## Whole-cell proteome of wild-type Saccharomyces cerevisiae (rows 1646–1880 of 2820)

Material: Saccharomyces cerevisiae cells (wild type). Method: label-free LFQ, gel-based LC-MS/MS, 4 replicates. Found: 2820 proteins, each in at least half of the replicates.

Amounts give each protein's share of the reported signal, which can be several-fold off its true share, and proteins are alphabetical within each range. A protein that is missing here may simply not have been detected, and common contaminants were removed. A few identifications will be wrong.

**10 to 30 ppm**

| symbol | protein name |
| --- | --- |
| AAT1 | Aspartate aminotransferase, mitochondrial |
| ADD66 | Proteasome assembly chaperone 2 |
| ALE1 | Lysophospholipid acyltransferase |
| ALG12 | Dol-P-Man:Man(7)GlcNAc(2)-PP-Dol alpha-1,6-mannosyltransferase |
| ALG5 | Dolichyl-phosphate beta-glucosyltransferase |
| ALG9 | Alpha-1,2-mannosyltransferase ALG9 |
| ALY1 | Arrestin-related trafficking adapter 6 |
| ANT1 | Peroxisomal adenine nucleotide transporter 1 |
| ARE2 | Sterol O-acyltransferase 2 |
| ARG8 | Acetylornithine aminotransferase, mitochondrial |
| ARP8 | Actin-like protein ARP8 |
| ATP15 | ATP synthase subunit epsilon, mitochondrial |
| ATP18 | ATP synthase subunit J, mitochondrial |
| ATP20 | ATP synthase subunit g, mitochondrial |
| BNA1 | 3-hydroxyanthranilate 3,4-dioxygenase |
| BPT1 | Bile pigment transporter 1 |
| BUD23 | 18S rRNA (guanine(1575)-N(7))-methyltransferase |
| BUD27 | Bud site selection protein 27 |
| BUD6 | Bud site selection protein 6 |
| CAB1 | Pantothenate kinase CAB1 |
| CAB3 | Coenzyme A biosynthesis protein 3 |
| CBP6 | Cytochrome B pre-mRNA-processing protein 6 |
| CDC9 | DNA ligase 1 |
| CGR1 | rRNA-processing protein CGR1 |
| CHS3 | Chitin synthase 3 |
| CMS1 | Protein CMS1 |
| COG1 | Conserved oligomeric Golgi complex subunit 1 |
| COG4 | Conserved oligomeric Golgi complex subunit 4 |
| COX9 | Cytochrome c oxidase subunit 9, mitochondrial |
| CSL4 | Exosome complex component CSL4 |
| CST26 | 2-acyl-1-lysophosphatidylinositol acyltransferase |
| CUE5 | Ubiquitin-binding protein CUE5 |
| CWH43 | Protein CWH43 |
| DAP1 | Damage response protein 1 |
| DBP6 | ATP-dependent RNA helicase DBP6 |
| DBP8 | ATP-dependent RNA helicase DBP8 |
| DCS2 | Inactive diphosphatase DCS2 |
| DFR1 | Dihydrofolate reductase |
| DLD1 | D-lactate dehydrogenase [cytochrome] 1, mitochondrial |
| DNF1 | Phospholipid-transporting ATPase DNF1 |
| DRS2 | Phospholipid-transporting ATPase DRS2 |
| DSL1 | Protein transport protein DSL1 |
| EMP70 | Transmembrane 9 superfamily member 1 |
| ENT2 | Epsin-2 |
| ESF1 | Pre-rRNA-processing protein ESF1 |
| FAP7 | Adenylate kinase isoenzyme 6 homolog FAP7 |
| FMS1 | Polyamine oxidase FMS1 |
| FOL3 | Dihydrofolate synthetase |
| FSH3 | Family of serine hydrolases 3 |
| GAL11 | Mediator of RNA polymerase II transcription subunit 15 |
| GAS3 | Probable 1,3-beta-glucanosyltransferase GAS3 |
| GCD10 | tRNA (adenine(58)-N(1))-methyltransferase non-catalytic subunit TRM6 |
| GCD14 | tRNA (adenine(58)-N(1))-methyltransferase catalytic subunit TRM61 |
| GET1 | Golgi to ER traffic protein 1 |
| GLC3 | 1,4-alpha-glucan-branching enzyme |
| GOS1 | Golgi SNAP receptor complex member 1 |
| GPA1 | Guanine nucleotide-binding protein alpha-1 subunit |
| GPI17 | GPI transamidase component GPI17 |
| GTB1 | Glucosidase 2 subunit beta |
| GTT3 | Glutathione transferase 3 |
| GYP6 | GTPase-activating protein GYP6 |
| HEM4 | Uroporphyrinogen-III synthase |
| HPM1 | Histidine protein methyltransferase 1 |
| HRD3 | ERAD-associated E3 ubiquitin-protein ligase component HRD3 |
| HRK1 | Serine/threonine-protein kinase HRK1 |
| HSE1 | Class E vacuolar protein-sorting machinery protein HSE1 |
| IES1 | Ino eighty subunit 1 |
| IGO1 | mRNA stability protein IGO1 |
| IML2 | Inclusion body clearance protein IML2 |
| INO80 | Chromatin-remodeling ATPase INO80 |
| IPI1 | Pre-rRNA-processing protein IPI1 |
| IRR1 | Cohesin subunit SCC3 |
| ISW2 | ISWI chromatin-remodeling complex ATPase ISW2 |
| ITC1 | Imitation switch two complex protein 1 |
| KAE1 | tRNA N6-adenosine threonylcarbamoyltransferase |
| KAP120 | Importin beta-like protein KAP120 |
| KIN1 | Serine/threonine protein kinase KIN1 |
| LEM3 | Phospholipid-transporting ATPase accessory subunit LEM3 |
| LEO1 | RNA polymerase-associated protein LEO1 |
| LIP1 | Ceramide synthase subunit LIP1 |
| LRP1 | Exosome complex protein LRP1 |
| LSB5 | LAS seventeen-binding protein 5 |
| LSM12 | Protein LSM12 |
| LSM2 | LSM complex subunit LSM2 |
| MAD1 | Spindle assembly checkpoint component MAD1 |
| MAK16 | Protein MAK16 |
| MCM5 | Minichromosome maintenance protein 5 |
| MCT1 | Malonyl CoA-acyl carrier protein transacylase, mitochondrial |
| MCX1 | ATP-dependent clpX-like chaperone, mitochondrial |
| MCY1 | Putative mitochondrial cysteine synthase |
| MET3 | Sulfate adenylyltransferase |
| MHP1 | MAP-homologous protein 1 |
| MIA40 | Mitochondrial intermembrane space import and assembly protein 40 |
| MIC19 | MICOS complex subunit MIC19 |
| MNS1 | Endoplasmic reticulum mannosyl-oligosaccharide 1,2-alpha-mannosidase |
| MON2 | Protein MON2 |
| MRP1 | Small ribosomal subunit protein mS43 |
| MRP20 | Large ribosomal subunit protein uL23m |
| MRP4 | Small ribosomal subunit protein uS2m |
| MRP51 | Small ribosomal subunit protein bS1m |
| MRPL13 | Large ribosomal subunit protein mL50 |
| MRPL15 | Large ribosomal subunit protein mL57 |
| MRPL23 | Large ribosomal subunit protein uL13m |
| MRPL7 | Large ribosomal subunit protein uL5m |
| MRPS17 | Small ribosomal subunit protein uS17m |
| MRPS8 | Small ribosomal subunit protein uS8m |
| MRPS9 | Small ribosomal subunit protein uS9m |
| MSH6 | DNA mismatch repair protein MSH6 |
| MYO3 | Myosin-3 |
| MYO4 | Myosin-4 |
| NAM2 | Leucine--tRNA ligase, mitochondrial |
| NAM9 | Small ribosomal subunit protein uS4m |
| NEO1 | Phospholipid-transporting ATPase NEO1 |
| NGL2 | RNA exonuclease NGL2 |
| NMD5 | Nonsense-mediated mRNA decay protein 5 |
| NOP6 | Nucleolar protein 6 |
| NPY1 | NAD-capped RNA hydrolase NPY1 |
| NRK1 | Nicotinamide riboside kinase |
| NSA1 | Ribosome biogenesis protein NSA1 |
| NUP116 | Nucleoporin NUP116/NSP116 |
| NUP120 | Nucleoporin NUP120 |
| NYV1 | Vacuolar v-SNARE NYV1 |
| OST2 | Dolichyl-diphosphooligosaccharide--protein glycosyltransferase subunit OST2 |
| OST3 | Dolichyl-diphosphooligosaccharide--protein glycosyltransferase subunit 3 |
| OST5 | Dolichyl-diphosphooligosaccharide--protein glycosyltransferase subunit OST5 |
| PAM1 | Protein PAM1 |
| PAN3 | PAN2-PAN3 deadenylation complex subunit PAN3 |
| PAP2 | Poly(A) RNA polymerase protein 2 |
| PBA1 | Proteasome chaperone 1 |
| PCC1 | EKC/KEOPS complex subunit PCC1 |
| PCF11 | Protein PCF11 |
| PDC6 | Pyruvate decarboxylase isozyme 3 |
| PEX19 | Peroxisomal membrane protein import receptor PEX19 |
| PEX30 | Peroxisomal membrane protein PEX30 |
| PFD1 | Prefoldin subunit 1 |
| PGC1 | Phosphatidylglycerol phospholipase C |
| PIN3 | [PSI+] inducibility protein 3 |
| PMT4 | Dolichyl-phosphate-mannose--protein mannosyltransferase 4 |
| PNG1 | Peptide-N(4)-(N-acetyl-beta-glucosaminyl)asparagine amidase |
| POM34 | Nucleoporin POM34 |
| POS5 | NADH kinase POS5, mitochondrial |
| PPH22/PPH21 | Serine/threonine-protein phosphatase PP2A-2 catalytic subunit |
| PTI1 | Protein PTI1 |
| QCR6 | Cytochrome b-c1 complex subunit 6, mitochondrial |
| RAM2 | Protein farnesyltransferase/geranylgeranyltransferase type-1 subunit alpha |
| RBL2 | Tubulin-specific chaperone A |
| REG1 | Resistance to glucose repression protein 1 |
| REP2 | Partitioning protein REP2 |
| REX4 | RNA exonuclease 4 |
| RGR1 | Mediator of RNA polymerase II transcription subunit 14 |
| RIB5 | Riboflavin synthase |
| RIO2 | Serine/threonine-protein kinase RIO2 |
| RIP1 | Cytochrome b-c1 complex subunit Rieske, mitochondrial |
| RKR1 | E3 ubiquitin-protein ligase listerin |
| RMD9 | RNA-binding protein RMD9, mitochondrial |
| ROK1 | ATP-dependent RNA helicase ROK1 |
| RPC37 | DNA-directed RNA polymerase III subunit RPC5 |
| RRP15 | Ribosomal RNA-processing protein 15 |
| RRP4 | Exosome complex component RRP4 |
| RRS1 | Regulator of ribosome biosynthesis |
| RSC2 | Chromatin structure-remodeling complex subunit RSC2 |
| RSC30/YHR054C | Chromatin structure-remodeling complex protein RSC30 |
| RSC6 | Chromatin structure-remodeling complex protein RSC6 |
| RTT103 | Regulator of Ty1 transposition protein 103 |
| RTT107 | Regulator of Ty1 transposition protein 107 |
| RUP1 | UBA domain-containing protein RUP1 |
| RXT2 | Transcriptional regulatory protein RXT2 |
| SCW4 | Probable family 17 glucosidase SCW4 |
| SEC12 | Guanine nucleotide-exchange factor SEC12 |
| SEC15 | Exocyst complex component SEC15 |
| SEC3 | Exocyst complex component SEC3 |
| SEC39 | Protein transport protein SEC39 |
| SEN1 | Helicase SEN1 |
| SGD1 | Suppressor of glycerol defect protein 1 |
| SGT1 | Protein SGT1 |
| SIL1 | Nucleotide exchange factor SIL1 |
| SIT4 | Serine/threonine-protein phosphatase PP1-1 |
| SNQ2 | Protein SNQ2 |
| SNT1 | Probable DNA-binding protein SNT1 |
| SNU56 | 56 kDa U1 small nuclear ribonucleoprotein component |
| SPE4 | Spermine synthase SPE4 |
| SPT7 | SAGA complex subunit SPT7 |
| SRB6 | Mediator of RNA polymerase II transcription subunit 22 |
| STU2 | Protein STU2 |
| SUA5 | Threonylcarbamoyl-AMP synthase |
| SUB1 | RNA polymerase II transcriptional coactivator SUB1 |
| SYH1 | SMY2 homolog 2 |
| SYO1 | Synchronized import protein 1 |
| TBF1 | Protein TBF1 |
| TGL1 | Sterol esterase TGL1 |
| TIM13 | Mitochondrial import inner membrane translocase subunit TIM13 |
| TLG1 | t-SNARE affecting a late Golgi compartment protein 1 |
| TOS1 | Probable circularly permuted 1,3-beta-glucanase TOS1 |
| TPM2 | Tropomyosin-2 |
| TRP1 | N-(5'-phosphoribosyl)anthranilate isomerase |
| TSR3 | 18S rRNA aminocarboxypropyltransferase |
| TSR4 | 20S rRNA accumulation protein 4 |
| UBX7 | UBX domain-containing protein 7 |
| UFD1 | Ubiquitin fusion degradation protein 1 |
| UNG1 | Uracil-DNA glycosylase |
| URH1 | Uridine nucleosidase |
| UTP11 | U3 small nucleolar RNA-associated protein 11 |
| UTP15 | U3 small nucleolar RNA-associated protein 15 |
| UTR1 | NAD(+) kinase |
| UTR2 | Congo red hypersensitive protein 2 |
| VAC14 | Vacuole morphology and inheritance protein 14 |
| VBA4 | Vacuolar basic amino acid transporter 4 |
| VMS1 | tRNA endonuclease VMS1 |
| VOA1 | V0 assembly protein 1 |
| VPH2 | Vacuolar ATPase assembly integral membrane protein VPH2 |
| VPS17 | Vacuolar protein sorting-associated protein 17 |
| VPS29 | Vacuolar protein sorting-associated protein 29 |
| VPS5 | Vacuolar protein sorting-associated protein 5 |
| VPS75 | Vacuolar protein sorting-associated protein 75 |
| VTC5 | Vacuole transporter chaperone complex subunit 5 |
| WHI2 | Growth regulation protein |
| WHI3 | Protein WHI3 |
| XKS1 | Xylulose kinase |
| XPT1 | Xanthine phosphoribosyltransferase 1 |
| YBP1 | YAP1-binding protein 1 |
| YCK3 | Casein kinase I homolog 3 |
| YCR016W | Uncharacterized protein YCR016W |
| YCR051W | Ankyrin repeat-containing protein YCR051W |
| YGL140C | Uncharacterized membrane protein YGL140C |
| YGL185C | Putative 2-hydroxyacid dehydrogenase YGL185C |
| YMC1 | Mitochondrial glycine transporter YMC1 |
| YMR090W | UPF0659 protein YMR090W |
| YMR209C | Uncharacterized protein YMR209C |
| YNL015W | PBI2 SGDID:S000004960, Chr XIV from 605384-605611, Genome Release 64-2-1, Verified ORF, Cytosolic inhibitor of vacuolar proteinase B (PRB1) |
| YOR131C | Uncharacterized hydrolase YOR131C |
| YPP1 | Cargo-transport protein YPP1 |
| YPR114W | Uncharacterized TLC domain-containing protein YPR114W |
| YPR147C | Lipid droplet-associated triacylglycerol lipase |
| YPT32 | GTP-binding protein YPT32/YPT11 |
| YRB30 | Ran-specific GTPase-activating protein 30 |